# Bacillus subtilis yqhB – UPF0053 protein YqhB

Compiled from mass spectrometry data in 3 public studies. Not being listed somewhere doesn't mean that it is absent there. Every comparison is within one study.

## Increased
3% ethanol (60 min) vs untreated, in rsbRA/rsbS stop-codon strain [Bacillus subtilis PY79 cells with stop codons in rsbRA and rsbS and deletion of other stressosome components]: quantified only in Stop ethanol (n=3)
15 min at 54 °C vs before heat shock, wild type [Bacillus subtilis cultures grown in LB medium at 37 °C]: quantified only in WT 15 min (n=3)
30 min at 54 °C vs before heat shock, wild type [Bacillus subtilis cultures grown in LB medium at 37 °C]: quantified only in WT 30 min (n=3)
60 min at 54 °C vs before heat shock, wild type [Bacillus subtilis cultures grown in LB medium at 37 °C]: quantified only in WT 60 min (n=3)

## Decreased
20 h vs 8 h of biofilm growth [pellicle biofilm of Bacillus subtilis NCIB 3610]: quantified only in 8 h (n=3)
32 h vs 8 h of biofilm growth [pellicle biofilm of Bacillus subtilis NCIB 3610]: quantified only in 8 h (n=3)